Lipoprotein (CELE_ZK355.8) in Caenorhabditis elegans

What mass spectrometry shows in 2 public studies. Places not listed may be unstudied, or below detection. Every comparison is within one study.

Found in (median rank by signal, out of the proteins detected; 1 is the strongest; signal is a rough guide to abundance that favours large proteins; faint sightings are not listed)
• dauer larva: #1700 of 3100 (1 study)

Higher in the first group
• daf-2(e1370) vs wild type, both at day 15 of adulthood [whole adult C. elegans worms]: 10-fold (n=4)

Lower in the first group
• L3 larvae (exiting dauer) vs dauer larvae [whole daf-2(e1370) mutant Caenorhabditis elegans larvae]: quantified only in dauer (n=3)